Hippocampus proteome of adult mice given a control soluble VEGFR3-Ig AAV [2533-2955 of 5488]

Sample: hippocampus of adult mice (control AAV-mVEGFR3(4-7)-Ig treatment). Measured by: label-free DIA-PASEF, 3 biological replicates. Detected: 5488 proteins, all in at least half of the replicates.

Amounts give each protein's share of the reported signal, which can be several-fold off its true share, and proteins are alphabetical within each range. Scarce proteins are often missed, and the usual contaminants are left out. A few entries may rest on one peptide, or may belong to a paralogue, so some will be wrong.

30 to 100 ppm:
- Aarsd1 – Alanyl-tRNA editing protein Aarsd1
- Abcb7 – Iron-sulfur clusters transporter ABCB7, mitochondrial
- Abcd3 – ATP-binding cassette sub-family D member 3
- Abcg2 – Broad substrate specificity ATP-binding cassette transporter ABCG2
- Abhd10 – Palmitoyl-protein thioesterase ABHD10, mitochondrial
- Acap2 – Arf-GAP with coiled-coil, ANK repeat and PH domain-containing protein 2
- Acin1 – Apoptotic chromatin condensation inducer in the nucleus
- Acox1 – Peroxisomal acyl-coenzyme A oxidase 1
- Acsl4 – Long-chain-fatty-acid--CoA ligase 4
- Acsl5 – Long-chain-fatty-acid--CoA ligase 5
- Acss1 – Acetyl-coenzyme A synthetase 2-like, mitochondrial
- Actr10 – Actin-related protein 10
- Adcyap1r1 – Pituitary adenylate cyclase-activating polypeptide type I receptor
- Adgrb1 – Adhesion G protein-coupled receptor B1
- Ado – 2-aminoethanethiol dioxygenase
- Afdn – Afadin
- Agap1 – Arf-GAP with GTPase, ANK repeat and PH domain-containing protein 1
- Ago4/Ago3/Ago2/… – Protein argonaute-4
- Agpat4 – 1-acyl-sn-glycerol-3-phosphate acyltransferase delta
- Akap10 – A-kinase anchor protein 10, mitochondrial
- Akt3 – RAC-gamma serine/threonine-protein kinase
- Aldh3a2 – Aldehyde dehydrogenase family 3 member A2
- Alyref – THO complex subunit 4
- Amdhd2 – N-acetylglucosamine-6-phosphate deacetylase
- Ampd3 – AMP deaminase 3
- Ankib1 – Ankyrin repeat and IBR domain-containing protein 1
- Ankmy2 – Ankyrin repeat and MYND domain-containing protein 2
- Ap3s2 – AP-3 complex subunit sigma-2
- Apba1 – Amyloid-beta A4 precursor protein-binding family A member 1
- Apod – Apolipoprotein D
- Appl2 – DCC-interacting protein 13-beta
- Arf2 – ADP-ribosylation factor 2
- Arfgef2 – Brefeldin A-inhibited guanine nucleotide-exchange protein 2
- Arfgef3 – Brefeldin A-inhibited guanine nucleotide-exchange protein 3
- Arhgap5 – Rho GTPase-activating protein 5
- Arhgef17 – Rho guanine nucleotide exchange factor 17
- Arhgef9 – Rho guanine nucleotide exchange factor 9
- Arih1 – E3 ubiquitin-protein ligase ARIH1
- Armc6 – Armadillo repeat-containing protein 6
- Armc8 – Armadillo repeat-containing protein 8
- Armt1 – Damage-control phosphatase ARMT1
- Arpp21 – cAMP-regulated phosphoprotein 21
- Asl – Argininosuccinate lyase
- Aspscr1 – Tether containing UBX domain for GLUT4
- Atg2b – Autophagy-related protein 2 homolog B
- Atg5 – Autophagy protein 5
- Atg7 – Ubiquitin-like modifier-activating enzyme ATG7
- Atg9a – Autophagy-related protein 9A
- Atxn1 – Ataxin-1
- Atxn2 – Ataxin-2
- B2m – Beta-2-microglobulin
- Babam2 – BRISC and BRCA1-A complex member 2
- Bag2 – BAG family molecular chaperone regulator 2
- Bag3 – BAG family molecular chaperone regulator 3
- Bcl2l13 – Bcl-2-like protein 13
- Bcr – Breakpoint cluster region protein
- Bid – BH3-interacting domain death agonist
- Braf – Serine/threonine-protein kinase B-raf
- Brcc3 – Lys-63-specific deubiquitinase BRCC36
- Brinp1 – BMP/retinoic acid-inducible neural-specific protein 1
- Btf3 – Transcription factor BTF3
- Bzw1 – eIF5-mimic protein 2
- C2cd2l – Phospholipid transfer protein C2CD2L
- Cacna1b – Voltage-dependent N-type calcium channel subunit alpha-1B
- Cacnb1 – Voltage-dependent L-type calcium channel subunit beta-1
- Cadps2 – Calcium-dependent secretion activator 2
- Camk1d – Calcium/calmodulin-dependent protein kinase type 1D
- Carmil1 – F-actin-uncapping protein LRRC16A
- Ccdc136 – Coiled-coil domain-containing protein 136
- Ccdc6 – Coiled-coil domain-containing protein 6
- Ccdc92 – Coiled-coil domain-containing protein 92
- Cd2ap – CD2-associated protein
- Cdc42ep1 – Cdc42 effector protein 1
- Cdh13 – Cadherin-13
- Cdkn1b – Cyclin-dependent kinase inhibitor 1B
- Cetn1/Cetn2 – Centrin-1
- Cfap410 – Cilia- and flagella-associated protein 410
- Champ1 – Chromosome alignment-maintaining phosphoprotein 1
- Cherp – Calcium homeostasis endoplasmic reticulum protein
- Chid1 – Chitinase domain-containing protein 1
- Chm – Rab proteins geranylgeranyltransferase component A 1
- Chmp2b – Charged multivesicular body protein 2b
- Chmp6 – Charged multivesicular body protein 6
- Chordc1 – Cysteine and histidine-rich domain-containing protein 1
- Ciapin1 – Anamorsin
- Clpx – ATP-dependent clpX-like chaperone, mitochondrial
- Coa6 – Cytochrome c oxidase assembly factor 6 homolog
- Coa7 – Cytochrome c oxidase assembly factor 7
- Col1a1 – Collagen alpha-1(I) chain
- Commd2 – COMM domain-containing protein 2
- Commd3 – COMM domain-containing protein 3
- Cpm – Carboxypeptidase M
- Cpne3 – Copine-3
- Cpsf7 – Cleavage and polyadenylation specificity factor subunit 7
- Crbn – Protein cereblon
- Csk – Tyrosine-protein kinase CSK
- Csnk1g1 – Casein kinase I isoform gamma-1
- Ctbp2 – C-terminal-binding protein 2
- Ctps1 – CTP synthase 1
- Ctps2 – CTP synthase 2
- Ctsa – Lysosomal protective protein
- Ctsz – Cathepsin Z
- Cygb – Cytoglobin
- Cyp46a1 – Cholesterol 24-hydroxylase
- Daam1 – Disheveled-associated activator of morphogenesis 1
- Daam2 – Disheveled-associated activator of morphogenesis 2
- Dap3 – Small ribosomal subunit protein mS29
- Dcun1d1 – DCN1-like protein 1
- Ddt – D-dopachrome decarboxylase
- Ddx3x – ATP-dependent RNA helicase DDX3X
- Dgkh – Diacylglycerol kinase eta
- Dhrs7 – Dehydrogenase/reductase SDR family member 7
- Dnaja4 – DnaJ homolog subfamily A member 4
- Dnajb1 – DnaJ homolog subfamily B member 1
- Dnajc3 – DnaJ homolog subfamily C member 3
- Dnajc7 – DnaJ homolog subfamily C member 7
- Dock3 – Dedicator of cytokinesis protein 3
- Dock9 – Dedicator of cytokinesis protein 9
- Dpp8 – Dipeptidyl peptidase 8
- Dtx3 – Probable E3 ubiquitin-protein ligase DTX3
- Dync1i2 – Cytoplasmic dynein 1 intermediate chain 2
- Dzank1 – Double zinc ribbon and ankyrin repeat-containing protein 1
- Ech1 – Delta(3,5)-Delta(2,4)-dienoyl-CoA isomerase, mitochondrial
- Efl1 – Elongation factor-like GTPase 1
- Efnb3 – Ephrin-B3
- Eif2a – Eukaryotic translation initiation factor 2A
- Eif2s3x – Eukaryotic translation initiation factor 2 subunit 3, X-linked
- Eif5a – Eukaryotic translation initiation factor 5A-1
- Elavl2 – ELAV-like protein 2
- Elmod1 – ELMO domain-containing protein 1
- Emc7 – Endoplasmic reticulum membrane protein complex subunit 7
- Epha3/Epha4/Epha5 – Ephrin type-A receptor 3
- Erc1 – ELKS/Rab6-interacting/CAST family member 1
- Ergic1 – Endoplasmic reticulum-Golgi intermediate compartment protein 1
- Esyt2 – Extended synaptotagmin-2
- Exoc2 – Exocyst complex component 2
- Exoc4 – Exocyst complex component 4
- Exoc8 – Exocyst complex component 8
- Extl3 – Exostosin-like 3
- F8a1 – 40-kDa huntingtin-associated protein
- Faf2 – FAS-associated factor 2
- Fam120c – Constitutive coactivator of PPAR-gamma-like protein 2
- Fam131b – Protein FAM131B
- Fam81a – Protein FAM81A
- Fdx2 – Ferredoxin-2, mitochondrial
- Fgf12 – Fibroblast growth factor 12
- Fgfr1op2 – FGFR1 oncogene partner 2 homolog
- Fmnl2 – Formin-like protein 2
- Fnbp1 – Formin-binding protein 1
- Fry – Protein furry homolog
- Fsd1 – Fibronectin type III and SPRY domain-containing protein 1
- Fuom – Fucose mutarotase
- Gabrb3 – Gamma-aminobutyric acid receptor subunit beta-3
- Galc – Galactocerebrosidase
- Gamt – Guanidinoacetate N-methyltransferase
- Gapvd1 – GTPase-activating protein and VPS9 domain-containing protein 1
- Gba2 – Non-lysosomal glucosylceramidase
- Gfer – FAD-linked sulfhydryl oxidase ALR
- Gfod1 – Glucose-fructose oxidoreductase domain-containing protein 1
- Ghitm – Growth hormone-inducible transmembrane protein
- Gipc1 – PDZ domain-containing protein GIPC1
- Gnpda2 – Glucosamine-6-phosphate deaminase 2
- Golga7 – Golgin subfamily A member 7
- Gsta4 – Glutathione S-transferase A4
- Gstk1 – Glutathione S-transferase kappa 1
- Gstm6 – Glutathione S-transferase Mu 6
- Gyg1 – Glycogenin-1
- Hacd3 – Very-long-chain (3R)-3-hydroxyacyl-CoA dehydratase 3
- Hagh – Hydroxyacylglutathione hydrolase, mitochondrial
- Hap1 – Huntingtin-associated protein 1
- Hapln4 – Hyaluronan and proteoglycan link protein 4
- Hccs – Holocytochrome c-type synthase
- Hcn2 – Potassium/sodium hyperpolarization-activated cyclic nucleotide-gated channel 2
- Hdac11 – Histone deacetylase 11
- Hexa – Beta-hexosaminidase subunit alpha
- Hgh1 – Protein HGH1 homolog
- Hip1r – Huntingtin-interacting protein 1-related protein
- Hmg20a – High mobility group protein 20A
- Hmgb1 – High mobility group protein B1
- Hnrnpul1 – Heterogeneous nuclear ribonucleoprotein U-like protein 1
- Hspbp1 – Hsp70-binding protein 1
- Htra1 – Serine protease HTRA1
- Htra2 – Serine protease HTRA2, mitochondrial
- Huwe1 – E3 ubiquitin-protein ligase HUWE1
- Ids – Iduronate 2-sulfatase
- Ik – Protein Red
- Il1rap – Interleukin-1 receptor accessory protein
- Inf2 – Inverted formin-2
- Inpp5f – Phosphatidylinositide phosphatase SAC2
- Inpp5j – Phosphatidylinositol 4,5-bisphosphate 5-phosphatase A
- Ipo4 – Importin-4
- Ipo5 – Importin-5
- Ipo7 – Importin-7
- Itgb8 – Integrin beta-8
- Itsn2 – Intersectin-2
- Jph4 – Junctophilin-4
- Jpt1 – Jupiter microtubule associated homolog 1
- Kcnj10 – ATP-sensitive inward rectifier potassium channel 10
- Kcnj3 – G protein-activated inward rectifier potassium channel 1
- Kdsr – 3-ketodihydrosphingosine reductase
- Khdrbs3 – KH domain-containing, RNA-binding, signal transduction-associated protein 3
- Kif3b – Kinesin-like protein KIF3B
- Kyat3 – Kynurenine--oxoglutarate transaminase 3
- Lamp2 – Lysosome-associated membrane glycoprotein 2
- Lamtor1 – Ragulator complex protein LAMTOR1
- Lamtor4 – Ragulator complex protein LAMTOR4
- Lcp1 – Plastin-2
- Lgals1 – Galectin-1
- Lgi3 – Leucine-rich repeat LGI family member 3
- Limch1 – LIM and calponin homology domains-containing protein 1
- Lman2 – Vesicular integral-membrane protein VIP36
- Lrrtm1 – Leucine-rich repeat transmembrane neuronal protein 1
- Luc7l2 – Putative RNA-binding protein Luc7-like 2
- Ly6h – Lymphocyte antigen 6H
- Lyplal1 – Lysophospholipase-like protein 1
- Lyrm7 – Complex III assembly factor LYRM7
- Magi1 – Membrane-associated guanylate kinase, WW and PDZ domain-containing protein 1
- Magi3 – Membrane-associated guanylate kinase, WW and PDZ domain-containing protein 3
- Marchf5 – E3 ubiquitin-protein ligase MARCHF5
- Mark1 – Serine/threonine-protein kinase MARK1
- Mast3 – Microtubule-associated serine/threonine-protein kinase 3
- Mgrn1 – E3 ubiquitin-protein ligase MGRN1
- Mib2 – E3 ubiquitin-protein ligase MIB2
- Mical3 – [F-actin]-monooxygenase MICAL3
- Mpdz – Multiple PDZ domain protein
- Mre11 – Double-strand break repair protein MRE11
- Mrpl1 – Large ribosomal subunit protein uL1m
- Mrpl21 – Large ribosomal subunit protein bL21m
- Mrpl41 – Large ribosomal subunit protein mL41
- Mrpl44 – Large ribosomal subunit protein mL44
- Mrpl58 – Large ribosomal subunit protein mL62
- Mrps15 – Small ribosomal subunit protein uS15m
- Mrps34 – Small ribosomal subunit protein mS34
- Mrps9 – Small ribosomal subunit protein uS9m
- Msi2 – RNA-binding protein Musashi homolog 2
- Mtmr2 – Phosphatidylinositol-3,5-bisphosphate 3-phosphatase MTMR2
- Mtnd5 – NADH-ubiquinone oxidoreductase chain 5
- Mtr – Methionine synthase
- Mvk – Mevalonate kinase
- Mydgf – Myeloid-derived growth factor
- Naa10 – N-alpha-acetyltransferase 10
- Naaa – N-acylethanolamine-hydrolyzing acid amidase
- Nav1 – Neuron navigator 1
- Ncbp2 – Nuclear cap-binding protein subunit 2
- Ndufb1 – NADH dehydrogenase [ubiquinone] 1 beta subcomplex subunit 1
- Necab1 – N-terminal EF-hand calcium-binding protein 1
- Nell2 – Protein kinase C-binding protein NELL2
- Nenf – Neudesin
- Nhlrc2 – NHL repeat-containing protein 2
- Niban2 – Protein Niban 2
- Nipsnap3b – Protein NipSnap homolog 3B
- Nme3 – Nucleoside diphosphate kinase 3
- Nmral1 – NmrA-like family domain-containing protein 1
- Nmt2 – Glycylpeptide N-tetradecanoyltransferase 2
- Nqo1 – NAD(P)H dehydrogenase [quinone] 1
- Nras – GTPase NRas
- Nrbp2 – Nuclear receptor-binding protein 2
- Nrip3 – Nuclear receptor-interacting protein 3
- Nt5c2 – Cytosolic purine 5'-nucleotidase
- Nudcd2 – NudC domain-containing protein 2
- Nup93 – Nuclear pore complex protein Nup93
- Opa3 – Optic atrophy 3 protein homolog
- Oscp1 – Protein OSCP1
- Otud7a – OTU domain-containing protein 7A
- Oxsr1 – Serine/threonine-protein kinase OSR1
- Padi2 – Protein-arginine deiminase type-2
- Pafah1b3 – Platelet-activating factor acetylhydrolase IB subunit alpha1
- Pag1 – Phosphoprotein associated with glycosphingolipid-enriched microdomains 1
- Pam16 – Mitochondrial import inner membrane translocase subunit TIM16
- Pcbp3 – Poly(rC)-binding protein 3
- Pdcl – Phosducin-like protein
- Pdlim1 – PDZ and LIM domain protein 1
- Pdp1 – [Pyruvate dehydrogenase [acetyl-transferring]]-phosphatase 1, mitochondrial
- Pgm2 – Phosphopentomutase
- Pgs1 – CDP-diacylglycerol--glycerol-3-phosphate 3-phosphatidyltransferase, mitochondrial
- Pi4k2a – Phosphatidylinositol 4-kinase type 2-alpha
- Pip4p1 – Type 1 phosphatidylinositol 4,5-bisphosphate 4-phosphatase
- Pitpnc1 – Cytoplasmic phosphatidylinositol transfer protein 1
- Pla2g15 – Lysosomal phospholipase A and acyltransferase
- Plcl1 – Inactive phospholipase C-like protein 1
- Plgrkt – Plasminogen receptor (KT)
- Pnn – Pinin
- Ppil1 – Peptidyl-prolyl cis-trans isomerase-like 1
- Ppp1r21 – Protein phosphatase 1 regulatory subunit 21
- Prickle2 – Prickle-like protein 2
- Prkag2 – 5'-AMP-activated protein kinase subunit gamma-2
- Prkar1b – cAMP-dependent protein kinase type I-beta regulatory subunit
- Prpsap1 – Phosphoribosyl pyrophosphate synthase-associated protein 1
- Prr7 – Proline-rich protein 7
- Prrc1 – Protein PRRC1
- Prune2 – Protein prune homolog 2
- Psmb7 – Proteasome subunit beta type-7
- Psmd8 – 26S proteasome non-ATPase regulatory subunit 8
- Ptges2 – Prostaglandin E synthase 2
- Ptrh2 – Peptidyl-tRNA hydrolase 2, mitochondrial
- Pts – 6-pyruvoyl tetrahydrobiopterin synthase
- Pyurf – Protein preY, mitochondrial
- Q8WUR0 – Protein C19orf12 homolog
- Q9CRC3 – UPF0235 protein C15orf40 homolog
- Q9CYS6 – Uncharacterized protein C2orf72 homolog
- Rab22a – Ras-related protein Rab-22A
- Rab24 – Ras-related protein Rab-24
- Rab30 – Ras-related protein Rab-30
- Rab3ip – Rab-3A-interacting protein
- Rab4a – Ras-related protein Rab-4A
- Rab8a – Ras-related protein Rab-8A
- Rabepk – Rab9 effector protein with kelch motifs
- Ramac – RNA guanine-N7 methyltransferase activating subunit
- Ranbp3 – Ran-binding protein 3
- Rap2a – Ras-related protein Rap-2a
- Rcn1 – Reticulocalbin-1
- Reep2 – Receptor expression-enhancing protein 2
- Rftn2 – Raftlin-2
- Rgs10 – Regulator of G-protein signaling 10
- Rilpl1 – RILP-like protein 1
- Rmdn1 – Regulator of microtubule dynamics protein 1
- Rnf126 – E3 ubiquitin-protein ligase RNF126
- Rpl10l/Rpl10 – Large ribosomal subunit protein uL16-like
- Rprd1a – Regulation of nuclear pre-mRNA domain-containing protein 1A
- Rps26 – Small ribosomal subunit protein eS26
- Rps27a – Ubiquitin-ribosomal protein eS31 fusion protein
- Rps5 – Small ribosomal subunit protein uS7
- Rwdd4 – RWD domain-containing protein 4
- Sars2 – Serine--tRNA ligase, mitochondrial
- Scfd1 – Sec1 family domain-containing protein 1
- Scg3 – Secretogranin-3
- Scn2a – Sodium channel protein type 2 subunit alpha
- Sco2 – Protein SCO2 homolog, mitochondrial
- Sdf2l1 – Stromal cell-derived factor 2-like protein 1
- Selenom – Selenoprotein M
- Serpini1 – Neuroserpin
- Sez6l – Seizure 6-like protein
- Sh3kbp1 – SH3 domain-containing kinase-binding protein 1
- Shfl – Shiftless antiviral inhibitor of ribosomal frameshifting protein homolog
- Shisa7 – Protein shisa-7
- Shmt2 – Serine hydroxymethyltransferase, mitochondrial
- Shroom2 – Protein Shroom2
- Sirt5 – NAD-dependent protein deacylase sirtuin-5, mitochondrial
- Slc25a25 – Mitochondrial adenyl nucleotide antiporter SLC25A25
- Slc27a1 – Long-chain fatty acid transport protein 1
- Slc6a9 – Sodium- and chloride-dependent glycine transporter 1
- Slc9a1 – Sodium/hydrogen exchanger 1
- Smarce1 – SWI/SNF-related matrix-associated actin-dependent regulator of chromatin subfamily E member 1
- Sncg – Gamma-synuclein
- Snrnp200 – U5 small nuclear ribonucleoprotein 200 kDa helicase
- Snrnp40 – U5 small nuclear ribonucleoprotein 40 kDa protein
- Snrpd1 – Small nuclear ribonucleoprotein Sm D1
- Snx15 – Sorting nexin-15
- Snx30 – Sorting nexin-30
- Snx5 – Sorting nexin-5
- Sorcs2 – VPS10 domain-containing receptor SorCS2
- Spart – Spartin
- Spcs2 – Signal peptidase complex subunit 2
- Spire1 – Protein spire homolog 1
- Spock1 – Testican-1
- Spon1 – Spondin-1
- Srgap2 – SLIT-ROBO Rho GTPase-activating protein 2
- Srp54 – Signal recognition particle subunit SRP54
- Srsf4 – Serine/arginine-rich splicing factor 4
- Stard10 – START domain-containing protein 10
- Suox – Sulfite oxidase, mitochondrial
- Syap1 – Synapse-associated protein 1
- Synj2bp – Synaptojanin-2-binding protein
- Syt13 – Synaptotagmin-13
- Syt17 – Synaptotagmin-17
- Tanc2 – Protein TANC2
- Tbc1d17 – TBC1 domain family member 17
- Tbl2 – Transducin beta-like protein 2
- Tcp11l1 – T-complex protein 11-like protein 1
- Tenm2 – Teneurin-2
- Tenm4 – Teneurin-4
- Tesc – Calcineurin B homologous protein 3
- Them6 – Protein THEM6
- Thnsl1 – Threonine synthase-like 1
- Tial1 – Nucleolysin TIAR
- Timm29 – Mitochondrial import inner membrane translocase subunit Tim29
- Tm9sf3 – Transmembrane 9 superfamily member 3
- Tmed4 – Transmembrane emp24 domain-containing protein 4
- Tmem126a – Transmembrane protein 126A
- Tmem201 – Transmembrane protein 201
- Tmem256 – Transmembrane protein 256
- Tmem263 – Transmembrane protein 263
- Tmem30a – Cell cycle control protein 50A
- Tnik – Traf2 and NCK-interacting protein kinase
- Tomm40l – Mitochondrial import receptor subunit TOM40B
- Top1 – DNA topoisomerase 1
- Tph2 – Tryptophan 5-hydroxylase 2
- Tpmt – Thiopurine S-methyltransferase
- Trappc1 – Trafficking protein particle complex subunit 1
- Trappc12 – Trafficking protein particle complex subunit 12
- Trappc4 – Trafficking protein particle complex subunit 4
- Trappc9 – Trafficking protein particle complex subunit 9
- Tsc1 – Hamartin
- Ttl – Tubulin--tyrosine ligase
- Txndc9 – Thioredoxin domain-containing protein 9
- Uap1l1 – UDP-N-acetylhexosamine pyrophosphorylase-like protein 1
- Ube2r2 – Ubiquitin-conjugating enzyme E2 R2
- Ubl5 – Ubiquitin-like protein 5
- Ublcp1 – Ubiquitin-like domain-containing CTD phosphatase 1
- Ubr4 – E3 ubiquitin-protein ligase UBR4
- Ubxn1 – UBX domain-containing protein 1
- Uck1 – Uridine-cytidine kinase 1
- Urod – Uroporphyrinogen decarboxylase
- Usp11 – Ubiquitin carboxyl-terminal hydrolase 11
- Usp8 – Ubiquitin carboxyl-terminal hydrolase 8
- Vps16 – Vacuolar protein sorting-associated protein 16 homolog
- Vps37b – Vacuolar protein sorting-associated protein 37B
- Vps4a – Vacuolar protein sorting-associated protein 4A
- Vps52 – Vacuolar protein sorting-associated protein 52 homolog
- Vps53 – Vacuolar protein sorting-associated protein 53 homolog
- Vps8 – Vacuolar protein sorting-associated protein 8 homolog
- Wdfy3 – WD repeat and FYVE domain-containing protein 3
- Wdr26 – WD repeat-containing protein 26
- Wdr5 – WD repeat-containing protein 5
- Wdr91 – WD repeat-containing protein 91
- Wnk1 – Serine/threonine-protein kinase WNK1
- Xpo1 – Exportin-1
- Xpo5 – Exportin-5
- Xpot – Exportin-T
- Zbtb18 – Zinc finger and BTB domain-containing protein 18
- Zbtb8os – Protein archease
- Zfr – Zinc finger RNA-binding protein
- Zfyve19 – Abscission/NoCut checkpoint regulator